== Mrpl4 Large ribosomal subunit protein uL4m in Mus musculus ==

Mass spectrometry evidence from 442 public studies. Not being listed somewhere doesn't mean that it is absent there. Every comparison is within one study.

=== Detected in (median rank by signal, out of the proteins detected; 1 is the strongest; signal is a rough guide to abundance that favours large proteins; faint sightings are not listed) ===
• adipose tissue	#1100 of 6500 (1 study)
• NSC-34 cells	#1100 of 6300 (1 study)
• N9 microglia	#1300 of 6300 (1 study)
• brown adipose tissue	#1100 of 4500 (10 studies, middle half 1000 to 1400)
• KP-1 cells	#980 of 3600 (1 study)
• J774A.1 cells	#1400 of 5900 (1 study)
• hippocampal neurons	#1800 of 7300 (2 studies, 770 to 2800)
• right ventricle	#1500 of 4900 (3 studies, 1200 to 1600)
• left atrium	#1500 of 5300 (2 studies, 1200 to 1900)
• cardiomyocytes	#900 of 1800 (3 studies, 800 to 1300)
• left ventricle	#1500 of 4900 (4 studies, 1100 to 1700)
• muscle satellite cells	#1100 of 2700 (1 study)
• tibialis anterior muscle	#1200 of 3000 (1 study)
• neuroblastoma tumor	#2000 of 8200 (2 studies, 2000 to 2100)
• right atrium	#1700 of 5500 (2 studies, 1300 to 2100)
• heart infarct border zone	#1300 of 2900 (1 study)
• intestinal organoids	#1700 of 5300 (2 studies, 1600 to 1800)
• heart left ventricle	#1500 of 4200 (5 studies, 640 to 2300)
• LM3 cells	#1800 of 5800 (1 study)
• RAW264.7 cells	#1800 of 5300 (3 studies, 1800 to 2600)
• mixed forebrain culture	#1400 of 3300 (1 study)
• proximal colon	#1900 of 5900 (1 study)
• colon	#2200 of 7500 (5 studies, 2100 to 3500)
• kidney tubules	#2000 of 6100 (2 studies, 1700 to 2200)
• soleus muscle	#1800 of 4800 (5 studies, 1200 to 2100)
• MIN6 cells	#2300 of 8300 (1 study)
• small intestine	#2000 of 6000 (2 studies, 1700 to 2300)
• hematopoietic progenitor cells	#2100 of 6600 (1 study)
• primary hepatocytes	#1800 of 4900 (2 studies, 1700 to 2000)
• KPK cells	#1600 of 3700 (1 study)
• small cell lung cancer cells	#2000 of 5700 (1 study)
• BV-2 cells	#2100 of 6100 (4 studies, 1400 to 2700)
• Neuro-2a cells	#1900 of 5200 (4 studies, 1200 to 2700)
• jejunum	#2200 of 6700 (2 studies, 1900 to 2500)
• distal colon	#2000 of 6000 (1 study)
• BMA3.1A7 cells	#2000 of 5500 (1 study)
• ileum	#2100 of 6100 (1 study)
• Hoxb8 progenitor cells	#1900 of 4800 (1 study)
• large intestine	#2300 of 7300 (1 study)
• AML12 cells	#2100 of 5800 (2 studies, 2000 to 2200)
• Pfa1 cells	#1700 of 4100 (1 study)
• mini-oocytes	#2100 of 6000 (1 study)
• medial prefrontal cortex	#1300 of 2400 (1 study)
• heart	#1800 of 4000 (26 studies, middle half 1500 to 2000)
• skeletal muscle fibers	#1200 of 1800 (1 study)
• thymus	#2500 of 7800 (3 studies, 1500 to 3500)
• triceps brachii muscle	#1200 of 2000 (1 study)
• intestinal crypts	#1700 of 3800 (2 studies, 1600 to 1800)
• Y1 cells	#1700 of 3400 (1 study)
• bone marrow-derived dendritic cells	#1400 of 2600 (1 study)
• small intestine epithelium	#1900 of 4200 (2 studies, 1800 to 2000)
• CD8+ T cells	#2400 of 6800 (10 studies, middle half 2100 to 3300)
• liver-recruited macrophages	#2000 of 4600 (1 study)
• primary myoblasts	#2100 of 5000 (2 studies, 1600 to 2500)
• T-cell blasts	#1900 of 4100 (1 study)
• intestinal epithelial cells	#2500 of 7300 (1 study)
• C2C12 cells	#2300 of 6100 (2 studies, 1800 to 2800)
• kidney	#2100 of 5200 (23 studies, middle half 1800 to 2600)
• colon epithelium (Mus musculus with Citrobacter rodentium)	#2400 of 6300 (1 study)
• gastrocnemius muscle	#1900 of 4100 (3 studies, 1400 to 2400)
• primary neurons	#2900 of 9200 (1 study)
• bone marrow-derived dendritic cells (Mus musculus with Murine coronavirus)	#1500 of 2600 (1 study)
• Th17 cells	#2100 of 4600 (2 studies, 1800 to 2400)
• T cells	#2400 of 6100 (3 studies, 2000 to 2400)
• immortalized macrophages	#2200 of 4900 (1 study)
• Hepa 1-6 cells	#2400 of 6100 (2 studies, 2300 to 2600)
• lung adenocarcinoma cells	#2300 of 5500 (1 study)
• MH22a cells	#2500 of 6300 (1 study)
• neural stem cells	#2500 of 6500 (2 studies, 2400 to 2600)
• subcutaneous adipose tissue	#2900 of 8700 (1 study)
• muscle stem cells	#2600 of 6900 (1 study)
• somites	#2800 of 7500 (1 study)
• mIMCD-3 cells	#2300 of 5100 (2 studies, 2000 to 2600)
• Hoxb8-derived neutrophils	#2000 of 3900 (1 study)
• cortical astrocytes	#2600 of 6500 (1 study)
• embryonic fibroblasts	#2600 of 6400 (18 studies, middle half 2100 to 3300)
• gastric epithelial cells	#2100 of 4400 (1 study)
• retinal progenitor cells	#2200 of 4700 (1 study)
• embryonic stem cells	#2300 of 5100 (22 studies, middle half 1900 to 3000)
• pancreatic cancer organoids	#2300 of 5100 (1 study)
• blood progenitor cells	#3000 of 8300 (1 study)
• skeletal muscle	#2000 of 3800 (7 studies, 1300 to 3100)
• iKras PDAC cells	#2400 of 5100 (1 study)
• pancreatic cancer cells	#2800 of 7100 (1 study)
• visceral adipose tissue	#3100 of 8700 (1 study)
• liver	#2500 of 5400 (60 studies, middle half 2100 to 2800)
• hepatoma cells	#3100 of 8600 (1 study)
• osteoclasts	#2000 of 3400 (1 study)
• C2C12 myotubes	#2100 of 3800 (3 studies, 610 to 2500)
• fibroblasts	#2700 of 6400 (2 studies, 1900 to 3500)
• 3T3-L1 adipocytes	#1900 of 3000 (1 study)
• cytotoxic T cells	#2800 of 6600 (5 studies, 2300 to 3200)
• lymph node fibroblastic reticular cells	#1800 of 2800 (1 study)
• anterior presomitic mesoderm	#3000 of 7500 (1 study)
• Th2 cells	#3000 of 7200 (1 study)
• GT1-7 cells	#2100 of 3700 (1 study)
• ovary	#3100 of 7900 (1 study)
• marginal zone B cells	#2400 of 4900 (1 study)
• splenic marginal zone B cells	#2400 of 4900 (1 study)
• bEnd.3 cells	#2600 of 5300 (2 studies, 2300 to 2900)
• brain endothelial cells	#3000 of 7200 (1 study)
• cultured microglia	#2900 of 7000 (1 study)
• kidney medullary cells	#2300 of 4200 (1 study)
• activated CD4+ T cells	#2400 of 4600 (2 studies, 2300 to 2600)
• midbrain	#2600 of 5100 (1 study)
• gastruloids	#2600 of 5000 (1 study)
• IMG microglial cells	#3200 of 7700 (2 studies, 3100 to 3300)
• MEF cells	#2600 of 5100 (1 study)
• hepatocytes	#3000 of 6600 (3 studies, 790 to 3200)
• preCFU-E bone marrow progenitors	#2500 of 4400 (1 study)
• pancreatic epithelial cells	#2700 of 5400 (1 study)
• immortalized bone marrow-derived macrophages	#2700 of 5100 (3 studies, 1400 to 2700)
• colon epithelial cells	#2600 of 4700 (5 studies, 1200 to 4000)
• NIH-3T3 cells	#2600 of 4900 (5 studies, 2600 to 3300)
• lymph node T cells	#3200 of 7000 (1 study)
• stomach	#3400 of 7700 (3 studies, 3100 to 4300)
• spleen B cells	#3000 of 5900 (2 studies, 2900 to 3000)
• head	#2900 of 5800 (1 study)
• granulosa cells	#2200 of 3200 (1 study)
• glomerulus	#2500 of 4200 (1 study)
• cortical cultures	#2500 of 4200 (1 study)
• cortical cultures (Mus musculus with Human alphaherpesvirus 1)	#2500 of 4100 (1 study)
• bone marrow-derived macrophages	#3100 of 6300 (5 studies, 2200 to 4600)
• astrocytes	#3200 of 6800 (2 studies, 2200 to 4200)
• reprogrammed hepatocytes	#2400 of 3800 (1 study)
• mast cells	#3200 of 6600 (1 study)
• Ba/F3 cells	#3000 of 5700 (1 study)
• blastocyst	#2600 of 4400 (3 studies, 2500 to 2800)
• cecum	#2600 of 4200 (1 study)
• spermatogonia	#3400 of 7300 (1 study)
• LLC cells	#2900 of 5500 (1 study)
• bone marrow	#3500 of 7600 (2 studies, 3000 to 4000)
• colon (Mus musculus with Citrobacter rodentium)	#2700 of 4700 (1 study)
• gonadal adipose tissue	#3200 of 6400 (1 study)
• splenic red pulp macrophages	#3300 of 6400 (1 study)
• tenocytes	#3200 of 6200 (1 study)
• kidney glomerulus	#3800 of 8800 (1 study)
• embryonic cerebral cortex	#3200 of 6200 (2 studies, 3100 to 3300)
• posterior presomitic mesoderm	#3500 of 7400 (1 study)
• full-grown oocytes	#2700 of 4200 (1 study)
• activated B cells	#3600 of 7800 (2 studies, 2300 to 4900)
• hippocampus	#3200 of 5900 (12 studies, middle half 2900 to 3700)
• CLU177 cells	#2700 of 4100 (1 study)
• spleen	#3500 of 7000 (10 studies, middle half 2600 to 3800)
• CD4+ T cells	#3500 of 7100 (6 studies, 3100 to 5100)
• MutuDC cells	#3400 of 6400 (1 study)
• microglia	#3000 of 5100 (4 studies, 1700 to 6400)
• B16 cells	#3200 of 5600 (1 study)
• spinal cord macrophages	#3900 of 8400 (1 study)
• spinal cord stem cell cultures	#3000 of 4900 (1 study)
• cultured hippocampal neurons	#2800 of 4400 (1 study)
• pancreatic islets	#3900 of 8400 (3 studies, 2700 to 5300)
• retina	#3300 of 6100 (3 studies, 3300 to 4700)
• pancreas	#3700 of 7400 (2 studies, 3000 to 4400)
• embryo	#3200 of 5400 (2 studies, 3000 to 3400)
• glomeruli	#4300 of 9700 (1 study)
• neocortex	#3100 of 5100 (1 study)
• subcutaneous white adipose tissue	#3400 of 6100 (3 studies, 2400 to 4200)
• prefrontal cortex	#3300 of 5600 (2 studies, 2400 to 4200)
• cerebellum	#3500 of 6500 (4 studies, 3000 to 4600)
• pericytes	#3100 of 5000 (1 study)
• brain	#3600 of 6600 (21 studies, middle half 2800 to 3900)
• γδT17 cells	#3500 of 6100 (1 study)
• B16-F10 cells	#3800 of 7400 (1 study)
• diaphragm	#3500 of 6100 (1 study)
• cancer-associated fibroblasts	#3300 of 5500 (1 study)
• spinal cord neural stem cells	#3300 of 5400 (1 study)
• spermatocytes	#3800 of 7000 (1 study)
• cardiac outflow tract	#3600 of 6200 (1 study)
• B cells	#3600 of 6000 (3 studies, 2400 to 4900)
• preosteoclasts	#3400 of 5600 (1 study)
• cortical neurons	#3600 of 6000 (5 studies, 1900 to 5300)
• dorsal root ganglion	#4200 of 7900 (3 studies, 3500 to 4700)
• CGR8 cells	#3700 of 6000 (1 study)
• intestine	#4300 of 7800 (2 studies, 3700 to 4800)
• podocytes	#4200 of 7400 (1 study)
• thalamus	#4600 of 8800 (1 study)
• skin fibroblasts	#3600 of 5400 (1 study)
• peritoneal macrophages	#4100 of 6800 (1 study)
• AML cells	#3700 of 5600 (1 study)
• nucleus accumbens	#3700 of 5400 (1 study)
• striatum	#4200 of 6700 (4 studies, 2600 to 5000)
• bone marrow inflammatory monocytes	#4100 of 6700 (1 study)
• gonadal white adipocytes	#4400 of 7600 (1 study)
• E0771 cells	#4000 of 6000 (1 study)
• testis	#4800 of 8400 (3 studies, 1900 to 6600)
• ML-1 cells	#4400 of 7000 (1 study)
• cerebral cortex	#4500 of 7000 (5 studies, 2800 to 4900)
• thoracic aorta	#4900 of 7900 (1 study)
• lung	#4600 of 7000 (7 studies, 1400 to 5200)
• pluripotent stem cells	#4600 of 7000 (1 study)
• round spermatids	#4700 of 7000 (1 study)
• forebrain	#5000 of 7600 (1 study)
• embryo head	#5000 of 7400 (1 study)

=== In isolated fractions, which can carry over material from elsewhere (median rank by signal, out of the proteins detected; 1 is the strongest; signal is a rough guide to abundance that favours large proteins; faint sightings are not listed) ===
• brown adipose tissue, mitochondria	#510 of 4300 (1 study)
• neocortex, 80S ribosomes	#460 of 2200 (1 study)
• brown adipocytes, mitochondria	#560 of 3200 (1 study)
• macrophages, ribosomes	#420 of 1400 (1 study)
• heart, mitochondria	#460 of 1700 (3 studies, 350 to 690)
• small intestinal epithelial cells, membranes	#1100 of 6400 (1 study)
• mesothelial cells, membranes	#1100 of 6000 (1 study)
• heart, membranes	#930 of 3800 (2 studies, 660 to 1200)
• hepatic stellate cells, membranes	#980 of 3900 (1 study)
• bone marrow, membranes	#1900 of 8500 (1 study)
• kidney, nuclear extract	#2000 of 7200 (1 study)
• liver, nuclear extract	#1900 of 6500 (1 study)

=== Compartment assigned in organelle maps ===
• mitochondrion	cortical neurons, primary neurons, liver, E14TG2a cells, RAW264.7 cells

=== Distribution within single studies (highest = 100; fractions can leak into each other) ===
• right ventricle 100, left ventricle 98, left atrium 62, right atrium 46
• kidney 100, lung 39, thymus 29, spleen 24
• blastocyst 100, morula 50, 8-cell embryo 41, 4-cell embryo 39, down to MII oocytes 25
• BV-2 cells 100, cultured microglia 53, microglia 6
• heart 100, small intestine 72, kidney 66, large intestine 54, down to lung 18
• fractions of 4T1 cells: motile vesicles 100, blebbisomes 82, 2800 g pellet 17, large extracellular vesicles 5, down to small extracellular vesicles 4

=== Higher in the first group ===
• activated vs naive, in primary B cells from mouse lymph nodes: 2.3x (n=3)
• LPS and IL-4 (24 h) vs naive, in CD19+ B cells sorted from lymph nodes of adult C57BL/6 mice: 1.7x (n=3)
• anti-IgM (40 h) vs naive, in B cells purified from lymph nodes of adult C57BL/6 mice: 1.6x (n=3)
• anti-IgM + anti-CD40 (40 h) vs naive, in B cells purified from lymph nodes of adult C57BL/6 mice: 2x (n=3)
• anti-IgM + anti-CD40 + IL-4 (40 h) vs naive, in B cells purified from lymph nodes of adult C57BL/6 mice: 1.5x (n=3)
• voluntary wheel running vs sedentary, female mice at ZT4, in biceps femoris muscle of young mice: 1.5x (n=3)
• blastocyst vs full-grown oocyte, in blastocysts from C57BL/6J female x PWK/PhJ male mice, cultured in vitro from 8-cell embryos vs full-grown oocytes of C57BL/6J female mice: quantified only in Blastocyst (n=2)
• LPS (6 h) vs untreated, wild type, in bone marrow-derived macrophages from mice: quantified only in WT LPS 6h (n=3)
• CD3/CD28 activation for 24 h vs non-stimulated, empty vector, in primary CD4+ T cells from mice transduced with an empty vector: 1.6x (n=4)
• CD3/CD28 activation for 48 h vs non-stimulated, empty vector, in primary CD4+ T cells from mice transduced with an empty vector: 1.6x (n=4)
• CD3/CD28 stimulation for 48 h vs not stimulated, Foxk1 knockout, in CD8+ T cells from wild-type mice: 1.8x (n=4)
• DSS colitis day 80 vs healthy, in decellularized extracellular matrix of colon from mice: 2.2x (n=5)
• CYLD-deficient vs wild-type, day 4 of reprogramming, in mouse embryonic fibroblasts and early iPSC colonies during reprogramming with Yamanaka factors: 1.6x (n=3)
• Lonp1 siRNA knockdown (48 h) vs non-targeting siRNA, in immortalized mouse embryonic fibroblasts: 1.7x (n=3)
• Clpp knockout plus Lonp1 knockdown vs control, in immortalized mouse embryonic fibroblasts: 1.9x (n=3)
• Lonp1 siRNA knockdown vs non-targeting siRNA, both in Clpp knockout cells, in immortalized mouse embryonic fibroblasts: 1.8x (n=3)
• CLPP siRNA vs control, both treated with 1.5 mM IMT for 48 h, in mouse embryonic fibroblasts: 1.6x (n=4)
• COX10 knockout vs wild type, in gastrocnemius muscle of adult male mice: 4.3x (n=3)
• cardiac-specific Cox10 knockout vs wild type, in heart of young mice: 1.4x (n=5)
• Mterf4 knockout vs control, in Percoll-purified mitochondria from hearts of mice: 1.6x (n=4)
• Lrpprc knockout vs control, in Percoll-purified mitochondria from hearts of mice: 3x (n=3)
• 4 weeks vs 1 week of age, in kidney of C57BL/6J mice: 1.6x (n=10)
• DEN-induced tumor vs saline-treated liver, in mitochondria isolated from liver of adult C3H/HeJ mice: 2.2x (n=8)
• liver-specific Lonp1 knockout vs wild type, in liver of mice: 2x (n=3)
• 4F mini-oocytes (day 21) vs in vivo fully grown oocytes, in oocyte-like cells (mini-oocytes) induced in culture from mouse embryonic stem cells vs fully grown oocytes collected from ovaries of mice: 2.4x (n=3)
• 8F mini-oocytes (day 21) vs in vivo fully grown oocytes, in oocyte-like cells (mini-oocytes) induced in culture from mouse embryonic stem cells vs fully grown oocytes collected from ovaries of mice: 2.6x (n=3)
• 24 h 2D culture of primary hepatocytes vs whole liver, in primary hepatocytes isolated from liver of adult male C57BL/6NTac mice and 2D-cultured vs liver of adult male C57BL/6NTac mice: quantified only in Cultured 24 h (n=8)
• cold (5 °C) vs thermoneutral (30 °C), 3 weeks, in subcutaneous white adipose tissue of male C57BL/6J mice: 3.3x (n=5)
• Mov10l1 conditional knockout vs littermate control, in testes of adult mice: 2.6x (n=5)

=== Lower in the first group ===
• high-fat diet vs normal chow diet, in interscapular brown adipose tissue of mice: 1.4x (n=4)
• sorafenib vs DMSO, in C2C12 mouse myotubes: 2x (n=3)
• Usp30 knockout vs wild type, IL-2 maintained, in in vitro activated cytotoxic T lymphocytes from mouse, maintained in IL-2: 3.4x (n=4)
• Usp30 knockout vs wild type, both restimulated with anti-CD3 for 4.5 h, in in vitro activated cytotoxic T lymphocytes from mouse, maintained in IL-2: 3.1x (n=4)
• Usp30 knockout vs wild type, both restimulated with anti-CD3 for 4.5 h plus cycloheximide, in in vitro activated cytotoxic T lymphocytes from mouse, maintained in IL-2: 5x (n=4)
• 1.5 mM IMT (48 h) vs untreated control, in mouse embryonic fibroblasts: 8.9x (n=4)
• Ssbp1 knockout vs control, in ultrapure mitochondria isolated from hearts of 17-week-old mice: 1.5x (n=5)
• Polrmt knockout vs control, in Percoll-purified mitochondria from hearts of mice: 4.5x (n=9)
• Rbm20 R636Q knock-in vs wild type, in NP-40 soluble fraction of left ventricles of 14-17 week old mice: 1.5x (n=6)
• IMT vs vehicle, both on a chow diet, in liver tissue of adult male C57BL/6N mice on a chow diet: 4.8x (n=3)
• IMT vs vehicle, both on a high-fat diet, in liver tissue of adult male C57BL/6N mice on a high-fat diet: 4.7x (n=3)
• IMT vs vehicle, both on a chow diet, in ultrapure mitochondria isolated from liver of adult male C57BL/6N mice on a chow diet: 5.1x (n=3)
• IMT vs vehicle, both on a high-fat diet, in ultrapure mitochondria isolated from liver of adult male C57BL/6N mice on a high-fat diet: 6.3x (n=3)
• IL-4 vs untreated, in cultured primary mouse mast cells: 1.6x (n=4)
• IgE and IL-4 vs untreated, in cultured primary mouse mast cells: 2x (n=4)
• IgE, IL-4 and IL-33 vs untreated, in cultured primary mouse mast cells: 2.2x (n=4)
• postnatal day 5 vs day 2, in oocytes isolated from mouse ovaries: 1.6x (n=6)
• postnatal day 15 vs day 10, in oocytes isolated from mouse ovaries: 1.7x (n=6)
• Psmb7 knockout vs ROSA control knockout, both stimulated with LPS, in RAW264.7-Dox-Cas9 mouse macrophage cells with Cas9 induced by doxycycline: 1.5x (n=3)
• LPS vs untreated, in ROSA control knockout cells, in RAW264.7-Dox-Cas9 mouse macrophage cells with Cas9 induced by doxycycline: 1.6x (n=3)
• Pkp2 conditional knockout vs control, in right ventricle of mice: 1.3x (n=5)
• 14-week-old vs 4-week-old females, in sciatic nerve of C57BL/6J mice: 1.9x (n=3)
• CAG-TFAM overexpression vs control, in skeletal muscle of C57BL/6N mice: 3.7x (n=4)
• young plasma sEV injection vs PBS injection, in spleen of 21-month-old male C57BL/6J mice: 1.9x (n=4)

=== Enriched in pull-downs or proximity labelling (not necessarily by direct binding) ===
• HRP-coated E. coli phagosome labeling vs unlabeled E. coli control, in phagosome lumen proximity-labeling pull-downs from immortalized mouse bone marrow-derived macrophages: quantified only in HRP E. coli (n=3)

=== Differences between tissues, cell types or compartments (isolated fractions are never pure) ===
• MoVes vs small EVs, in extracellular vesicles from mouse 4T1 breast cancer cells: 30x higher (n=3)
• MoVes vs large EVs, in extracellular vesicles from mouse 4T1 breast cancer cells: 17x higher (n=3)
• kidney vs brain, in Mus musculus: 1.7x higher (n=2)
• lung vs kidney, in Mus musculus: 2.9x lower (n=3)
• lung vs liver, ZT7, in Mus musculus nuclear extract: 3x lower (n=3)
• nucleus vs cytosol, in mouse neural stem cells: 1.8x higher (n=4)
• preCFU-E vs preMegE, both wild type, in Mus musculus: 1.8x higher (n=3)
• right atrium vs right ventricle, in heart tissue of mice: 2x lower (n=3)
• TIS vs parental cell lysate, in Mus musculus T-cell blasts: 25x lower (n=3)
• exosomes vs parental cell lysate, in Mus musculus T-cell blasts: 3.2x lower (n=3)